== PWWP domain-containing DNA repair factor 3B (Pwwp3b), Mus musculus ==

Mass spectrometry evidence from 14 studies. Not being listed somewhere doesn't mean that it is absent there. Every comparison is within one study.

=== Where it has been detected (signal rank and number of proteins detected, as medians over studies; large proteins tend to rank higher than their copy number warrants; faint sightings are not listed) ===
- nucleus pulposus  no. 1600 of 4300 (1 study)
- testis  no. 2500 of 7200 (5 studies, 1100 to 3000)
- muscle stem cells  no. 3000 of 6900 (1 study)
- skin fibroblasts  no. 2700 of 5400 (1 study)
- diaphragm  no. 4000 of 6100 (1 study)
- primary myoblasts  no. 4100 of 6000 (1 study)

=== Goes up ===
- 6-AN/Cys@ZIF-8 (24 h) vs untreated [mouse Hepa1-6 hepatoma cells]: 1.9-fold (n=4)
- round spermatids vs late diplotene spermatocytes [sorted male germ cells from mouse testis]: quantified only in Round spermatids (n=3)
- NHWD870 (4 mg/kg, 3 weeks) vs untreated [testis of six-week-old male C57 mice]: 1.3-fold (n=3)

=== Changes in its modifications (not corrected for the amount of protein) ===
- S128 phosphorylation (Q4VA55): dexamethasone vs untreated, both insulin-stimulated [mouse 3T3-L1 adipocytes differentiated in culture]: 1.7-fold higher (n=4)
- S128 phosphorylation (Q4VA55): dexamethasone vs untreated, both unstimulated [mouse 3T3-L1 adipocytes differentiated in culture]: 1.6-fold higher (n=4)
- S128 phosphorylation (Q4VA55): TNF vs untreated, both unstimulated [mouse 3T3-L1 adipocytes differentiated in culture]: 1.6-fold lower (n=4)